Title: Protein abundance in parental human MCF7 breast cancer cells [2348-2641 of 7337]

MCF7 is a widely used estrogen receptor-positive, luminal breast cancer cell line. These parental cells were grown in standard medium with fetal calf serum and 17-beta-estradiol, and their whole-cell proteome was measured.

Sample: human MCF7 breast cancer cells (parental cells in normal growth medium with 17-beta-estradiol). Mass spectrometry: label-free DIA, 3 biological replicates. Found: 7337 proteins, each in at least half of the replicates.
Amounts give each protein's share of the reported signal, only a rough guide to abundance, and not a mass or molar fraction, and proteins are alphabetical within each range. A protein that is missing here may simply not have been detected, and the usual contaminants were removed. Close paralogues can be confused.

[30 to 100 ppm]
  AATF – Protein AATF
  ABI1 – Abl interactor 1
  ACACA – Acetyl-CoA carboxylase 1
  ACBD3 – Golgi resident protein GCP60
  ACOT9 – Acyl-coenzyme A thioesterase 9, mitochondrial
  ACP2 – Lysosomal acid phosphatase
  ACSL1 – Long-chain-fatty-acid--CoA ligase 1
  ACTR10 – Actin-related protein 10
  AFF4 – AF4/FMR2 family member 4
  AK6 – Adenylate kinase isoenzyme 6
  AKAP17A – A-kinase anchor protein 17A
  AKT1 – RAC-alpha serine/threonine-protein kinase
  ALDH4A1 – Delta-1-pyrroline-5-carboxylate dehydrogenase, mitochondrial
  ALKBH5 – RNA demethylase ALKBH5
  AMPD2 – AMP deaminase 2
  AP5S1 – AP-5 complex subunit sigma-1
  APIP – Methylthioribulose-1-phosphate dehydratase
  ARHGEF1 – Rho guanine nucleotide exchange factor 1
  ARMC8 – Armadillo repeat-containing protein 8
  ATAD2 – ATPase family AAA domain-containing protein 2
  ATP5IF1 – ATPase inhibitor, mitochondrial
  ATP6V0A1 – V-type proton ATPase 116 kDa subunit a 1
  ATP6V1F – V-type proton ATPase subunit F
  AUP1 – Lipid droplet-regulating VLDL assembly factor AUP1
  B2M – Beta-2-microglobulin
  B4GAT1 – Beta-1,4-glucuronyltransferase 1
  BABAM1 – BRISC and BRCA1-A complex member 1
  BACC1 – BPTF-associated chromatin complex component 1
  BAZ2A – Bromodomain adjacent to zinc finger domain protein 2A
  BCAM – Basal cell adhesion molecule
  BCAT2 – Branched-chain-amino-acid aminotransferase, mitochondrial
  BNIP1 – Vesicle transport protein SEC20
  BOLA1 – BolA-like protein 1
  BROX – BRO1 domain-containing protein BROX
  CAB39 – Calcium-binding protein 39
  CASP6 – Caspase-6
  CASP8 – Caspase-8
  CCZ1B/CCZ1 – Vacuolar fusion protein CCZ1 homolog B
  CD2AP – CD2-associated protein
  CD320 – CD320 antigen
  CD46 – Membrane cofactor protein
  CD59 – CD59 glycoprotein
  CDK4 – Cyclin-dependent kinase 4
  CDK9 – Cyclin-dependent kinase 9
  CEPT1 – Choline/ethanolaminephosphotransferase 1
  CERT1 – Ceramide transfer protein
  CGN – Cingulin
  CHCHD1 – Small ribosomal subunit protein mS37
  CHCHD4 – Mitochondrial intermembrane space import and assembly protein 40
  CHM – Rab proteins geranylgeranyltransferase component A 1
  CHMP2A – Charged multivesicular body protein 2a
  CHMP6 – Charged multivesicular body protein 6
  CIAO2A – Cytosolic iron-sulfur assembly component 2A
  CLPP – ATP-dependent Clp protease proteolytic subunit, mitochondrial
  CMTR1 – Cap-specific mRNA (nucleoside-2'-O-)-methyltransferase 1
  CNOT9 – CCR4-NOT transcription complex subunit 9
  COG2 – Conserved oligomeric Golgi complex subunit 2
  COG3 – Conserved oligomeric Golgi complex subunit 3
  COG4 – Conserved oligomeric Golgi complex subunit 4
  COMMD10 – COMM domain-containing protein 10
  COMMD4 – COMM domain-containing protein 4
  CORO7 – Coronin-7
  COX19 – Cytochrome c oxidase assembly protein COX19
  CREG1 – Protein CREG1
  CTU1 – Cytoplasmic tRNA 2-thiolation protein 1
  CUL4A – Cullin-4A
  DAG1 – Dystroglycan 1
  DCAF13 – DDB1- and CUL4-associated factor 13
  DCTN4 – Dynactin subunit 4
  DDI2 – Protein DDI1 homolog 2
  DHX16 – Pre-mRNA-splicing factor ATP-dependent RNA helicase DHX16
  DHX29 – ATP-dependent RNA helicase DHX29
  DHX38 – Pre-mRNA-splicing factor ATP-dependent RNA helicase PRP16
  DHX40 – Probable ATP-dependent RNA helicase DHX40
  DNAJC10 – DnaJ homolog subfamily C member 10
  DNAJC11 – DnaJ homolog subfamily C member 11
  DPH5 – Diphthine methyl ester synthase
  DUSP3 – Dual specificity protein phosphatase 3
  DYNLRB1 – Dynein light chain roadblock-type 1
  EARS2 – Nondiscriminating glutamyl-tRNA synthetase EARS2, mitochondrial
  ECHDC1 – Ethylmalonyl-CoA decarboxylase
  EDC3 – Enhancer of mRNA-decapping protein 3
  EIF2D – Eukaryotic translation initiation factor 2D
  EMC10 – ER membrane protein complex subunit 10
  EML3 – Echinoderm microtubule-associated protein-like 3
  EPS15 – Epidermal growth factor receptor substrate 15
  ETHE1 – Persulfide dioxygenase ETHE1, mitochondrial
  EXOSC1 – Exosome complex component CSL4
  EXOSC5 – Exosome complex component RRP46
  FADD – FAS-associated death domain protein
  FAM3C – Protein FAM3C
  FAM83H – Protein FAM83H
  FERMT2 – Fermitin family homolog 2
  FKBP11 – Peptidyl-prolyl cis-trans isomerase FKBP11
  FKBP8 – Peptidyl-prolyl cis-trans isomerase FKBP8
  FMR1 – Fragile X messenger ribonucleoprotein 1
  FUNDC2 – FUN14 domain-containing protein 2
  GALK2 – N-acetylgalactosamine kinase
  GALNT2 – Polypeptide N-acetylgalactosaminyltransferase 2
  GGH – Gamma-glutamyl hydrolase
  GIPC1 – PDZ domain-containing protein GIPC1
  GLTP – Glycolipid transfer protein
  GMPPA – Mannose-1-phosphate guanylyltransferase regulatory subunit alpha
  GNL3L – Guanine nucleotide-binding protein-like 3-like protein
  GOLGA2 – Golgin subfamily A member 2
  GTF2B – Transcription initiation factor IIB
  GTF3C3 – General transcription factor 3C polypeptide 3
  GTF3C5 – General transcription factor 3C polypeptide 5
  GUK1 – Guanylate kinase
  GYS1 – Glycogen [starch] synthase, muscle
  HEBP2 – Heme-binding protein 2
  HMBS – Porphobilinogen deaminase
  HMGN2 – Non-histone chromosomal protein HMG-17
  HPCAL1 – Hippocalcin-like protein 1
  HSCB – Iron-sulfur cluster co-chaperone protein HscB
  IFITM3 – Interferon-induced transmembrane protein 3
  IFT25 – Intraflagellar transport protein 25 homolog
  IGBP1 – Immunoglobulin-binding protein 1
  ILK – Scaffold protein ILK
  INTS11 – Integrator complex subunit 11
  IQSEC1 – IQ motif and SEC7 domain-containing protein 1
  IRF3 – Interferon regulatory factor 3
  ISCU – Iron-sulfur cluster assembly enzyme ISCU
  ISOC2 – Isochorismatase domain-containing protein 2
  IVNS1ABP – Influenza virus NS1A-binding protein
  KCTD12 – BTB/POZ domain-containing protein KCTD12
  KDM2A – Lysine-specific demethylase 2A
  KIF2C – Kinesin-like protein KIF2C
  KIF4A – Chromosome-associated kinesin KIF4A
  LCMT1 – Leucine carboxyl methyltransferase 1
  LEMD2 – LEM domain-containing protein 2
  LLGL1 – Lethal(2) giant larvae protein homolog 1
  LNPK – Endoplasmic reticulum junction formation protein lunapark
  LRPAP1 – Alpha-2-macroglobulin receptor-associated protein
  LRRC58 – Leucine-rich repeat-containing protein 58
  LSM1 – U6 snRNA-associated Sm-like protein LSm1
  LSM14A – Protein LSM14 homolog A
  LYPLA2 – Acyl-protein thioesterase 2
  LYPLAL1 – Lysophospholipase-like protein 1
  MACROH2A2 – Core histone macro-H2A.2
  MEPCE – 7SK snRNA methylphosphate capping enzyme
  MLH1 – DNA mismatch repair protein Mlh1
  MLPH – Melanophilin
  MOCS3 – Adenylyltransferase and sulfurtransferase MOCS3
  MPG – DNA-3-methyladenine glycosylase
  MRE11 – Double-strand break repair protein MRE11
  MRPL14 – Large ribosomal subunit protein uL14m
  MRPL18 – Large ribosomal subunit protein uL18m
  MRPL2 – Large ribosomal subunit protein uL2m
  MRPL28 – Large ribosomal subunit protein bL28m
  MRPL58 – Large ribosomal subunit protein mL62
  MRRF – Ribosome-recycling factor, mitochondrial
  MYADM – Myeloid-associated differentiation marker
  MYO1D – Unconventional myosin-Id
  MYO6 – Unconventional myosin-VI
  NAA20 – N-alpha-acetyltransferase 20
  NARS2 – Asparaginyl-tRNA synthetase
  NDUFA11 – NADH dehydrogenase [ubiquinone] 1 alpha subcomplex subunit 11
  NEMF – Ribosome quality control complex subunit NEMF
  NFYC – Nuclear transcription factor Y subunit gamma
  NKRF – NF-kappa-B-repressing factor
  NOC3L – Nucleolar complex protein 3 homolog
  NSMCE1 – Non-structural maintenance of chromosomes element 1 homolog
  NTPCR – Cancer-related nucleoside-triphosphatase
  NUP160 – Nuclear pore complex protein Nup160
  NUP205 – Nuclear pore complex protein Nup205
  NUP35 – Nucleoporin NUP35
  OGFOD1 – Prolyl 3-hydroxylase OGFOD1
  OPA1 – Dynamin-like GTPase OPA1, mitochondrial
  OXA1L – Mitochondrial inner membrane protein OXA1L
  PDCD2 – Programmed cell death protein 2
  PDCD4 – Programmed cell death protein 4
  PEA15 – Astrocytic phosphoprotein PEA-15
  PELO – Protein pelota homolog
  PEX11B – Peroxisomal membrane protein 11B
  PEX5 – Peroxisomal targeting signal 1 receptor
  PHF6 – PHD finger protein 6
  PICALM – Phosphatidylinositol-binding clathrin assembly protein
  PITPNB – Phosphatidylinositol transfer protein beta isoform
  PLAA – Phospholipase A-2-activating protein
  PLCB3 – 1-phosphatidylinositol 4,5-bisphosphate phosphodiesterase beta-3
  PLCB4 – 1-phosphatidylinositol 4,5-bisphosphate phosphodiesterase beta-4
  PLS1 – Plastin-1
  POLA1 – DNA polymerase alpha catalytic subunit
  POLD2 – DNA polymerase delta subunit 2
  POLD3 – DNA polymerase delta subunit 3
  PPP1R13L – RelA-associated inhibitor
  PPP1R8 – Nuclear inhibitor of protein phosphatase 1
  PPP2R5C – Serine/threonine-protein phosphatase 2A 56 kDa regulatory subunit gamma isoform
  PPP4R1 – Serine/threonine-protein phosphatase 4 regulatory subunit 1
  PRIM1 – DNA primase small subunit
  PRKAA1 – 5'-AMP-activated protein kinase catalytic subunit alpha-1
  PRKACA – cAMP-dependent protein kinase catalytic subunit alpha
  PRP4K – Serine/threonine-protein kinase PRP4 homolog
  PRPF38A – Pre-mRNA-splicing factor 38A
  PRPS1 – Ribose-phosphate pyrophosphokinase 1
  PRPSAP1 – Phosphoribosyl pyrophosphate synthase-associated protein 1
  PTPN23 – Tyrosine-protein phosphatase non-receptor type 23
  PURA – Transcriptional activator protein Pur-alpha
  RAB11B – Ras-related protein Rab-11B
  RAB3A – Ras-related protein Rab-3A
  RAB5B – Ras-related protein Rab-5B
  RABGAP1 – Rab GTPase-activating protein 1
  RANBP3 – Ran-binding protein 3
  RAP2B – Ras-related protein Rap-2b
  RAP2C – Ras-related protein Rap-2c
  RBM12B – RNA-binding protein 12B
  RCOR1 – REST corepressor 1
  RDH14 – Retinol dehydrogenase 14
  REEP6 – Receptor expression-enhancing protein 6
  RER1 – Protein RER1
  REXO2 – Oligoribonuclease, mitochondrial
  RIC8A – Chaperone Ric-8A
  RNMT – mRNA cap guanine-N(7) methyltransferase
  ROCK1 – Rho-associated protein kinase 1
  ROCK2 – Rho-associated protein kinase 2
  RPF2 – Ribosome production factor 2 homolog
  RPL22L1 – Ribosomal protein eL22-like
  RPP38 – Ribonuclease P protein subunit p38
  RPRD1A – Regulation of nuclear pre-mRNA domain-containing protein 1A
  SEMA4B – Semaphorin-4B
  SETD7 – Histone-lysine N-methyltransferase SETD7
  SIN3A – Paired amphipathic helix protein Sin3a
  SLC2A1 – Solute carrier family 2, facilitated glucose transporter member 1
  SLC44A2 – Choline transporter-like protein 2
  SMARCA4 – SWI/SNF-related matrix-associated actin-dependent regulator of chromatin subfamily A member 4
  SMARCC2 – SWI/SNF complex subunit SMARCC2
  SMC3 – Structural maintenance of chromosomes protein 3
  SMNDC1 – Survival of motor neuron-related-splicing factor 30
  SNTB2 – Beta-2-syntrophin
  SNX1 – Sorting nexin-1
  SNX4 – Sorting nexin-4
  SOD2 – Superoxide dismutase [Mn], mitochondrial
  SPC24 – Kinetochore protein Spc24
  SPG21 – Maspardin
  SPINT1 – Kunitz-type protease inhibitor 1
  SQOR – Sulfide:quinone oxidoreductase, mitochondrial
  SRPRA – Signal recognition particle receptor subunit alpha
  SRXN1 – Sulfiredoxin-1
  STRBP – Spermatid perinuclear RNA-binding protein
  STX12 – Syntaxin-12
  STX5 – Syntaxin-5
  STX6 – Syntaxin-6
  STXBP2 – Syntaxin-binding protein 2
  SUPT4H1 – Transcription elongation factor SPT4
  SURF1 – Surfeit locus protein 1
  SYTL2 – Synaptotagmin-like protein 2
  TAPBP – Tapasin
  TBC1D5 – TBC1 domain family member 5
  TBCC – Tubulin-specific chaperone C
  TBL3 – Transducin beta-like protein 3
  TGOLN2 – Trans-Golgi network integral membrane protein 2
  THNSL1 – Threonine synthase-like 1
  TIMM10 – Mitochondrial import inner membrane translocase subunit Tim10
  TIMM23 – Mitochondrial import inner membrane translocase subunit Tim23
  TIPRL – TIP41-like protein
  TJP1 – Tight junction protein 1
  TLE3 – Transducin-like enhancer protein 3
  TMA16 – Translation machinery-associated protein 16
  TMEM192 – Transmembrane protein 192
  TMTC3 – Protein O-mannosyl-transferase TMTC3
  TOM1L1 – TOM1-like protein 1
  TP53BP1 – TP53-binding protein 1
  TPM1 – Tropomyosin alpha-1 chain
  TRIM24 – Transcription intermediary factor 1-alpha
  TRRAP – Transformation/transcription domain-associated protein
  TRUB1 – Pseudouridylate synthase TRUB1
  TSC2 – Tuberin
  TSPYL1 – Testis-specific Y-encoded-like protein 1
  TSPYL5 – Testis-specific Y-encoded-like protein 5
  TSR2 – Pre-rRNA-processing protein TSR2 homolog
  TWF2 – Twinfilin-2
  TXLNG – Gamma-taxilin
  TXN2 – Thioredoxin, mitochondrial
  TYK2 – Non-receptor tyrosine-protein kinase TYK2
  TYMS – Thymidylate synthase
  UAP1L1 – UDP-N-acetylhexosamine pyrophosphorylase-like protein 1
  UBE2A – Ubiquitin-conjugating enzyme E2 A
  UBE3C – Ubiquitin-protein ligase E3C
  UBE4A – Ubiquitin conjugation factor E4 A
  UBL4A – Ubiquitin-like protein 4A
  UBXN4 – UBX domain-containing protein 4
  UTP25 – U3 small nucleolar RNA-associated protein 25 homolog
  UTP4 – U3 small nucleolar RNA-associated protein 4 homolog
  VKORC1L1 – Vitamin K epoxide reductase complex subunit 1-like protein 1
  VPS28 – Vacuolar protein sorting-associated protein 28 homolog
  VPS36 – Vacuolar protein-sorting-associated protein 36
  WTAP – Pre-mRNA-splicing regulator WTAP
  YIPF4 – Protein YIPF4
  ZC3H18 – Zinc finger CCCH domain-containing protein 18
  ZC3H4 – Zinc finger CCCH domain-containing protein 4
  ZNF217 – Zinc finger protein 217
  ZNF622 – Cytoplasmic 60S subunit biogenesis factor ZNF622
  ZW10 – Centromere/kinetochore protein zw10 homolog